Title: Polar metabolites (HILIC negative mode) in surface particulate matter at a coastal station in the eastern tropical North Pacific, 10 m

Seawater from 10 m at a coastal station above the eastern tropical North Pacific oxygen deficient zone was filtered onto 0.2 µm filters and the particles extracted for polar metabolites. The water at this depth is oxygenated and rich in plankton. Organic acids, sulfonates, nucleotides and sugar phosphates were measured by targeted hydrophilic-interaction LC-MS in negative ion mode.

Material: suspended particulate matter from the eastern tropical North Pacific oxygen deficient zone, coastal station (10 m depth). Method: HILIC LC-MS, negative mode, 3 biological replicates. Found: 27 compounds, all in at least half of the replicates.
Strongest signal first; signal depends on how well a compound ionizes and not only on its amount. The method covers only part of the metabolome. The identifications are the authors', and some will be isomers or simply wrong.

rank	name
1	Isethionic acid
2	Taurine
3	2,3-Dihydroxypropane-1-sulfonate
4	Inosine
5	AMP
6	Thymine
7	Gluconic acid
8	3-Aminopropanesulfonic acid
9	Sucrose
10	Malic acid
11	Sulfanilic acid
12	N-Acetyltaurine
13	Oxalic acid
14	Succinic acid
15	Glucose 6-phosphate
16	Glucose 1-phosphate
17	Uridine
18	Thymidine
19	2-Oxoglutaric acid
20	Trehalose
21	Cysteic acid
22	UDP-glucosamine
23	Sulfolactic acid
24	Glycerol 3-phosphate
25	Fructose 6-phosphate
26	Salicylic acid
27	Ethanesulfonic acid

The sulfonates isethionic acid, taurine and 2,3-dihydroxypropane-1-sulfonate lead the list, consistent with phytoplankton-derived organic sulfur. Signal strength differs between compounds, so ranks are approximate.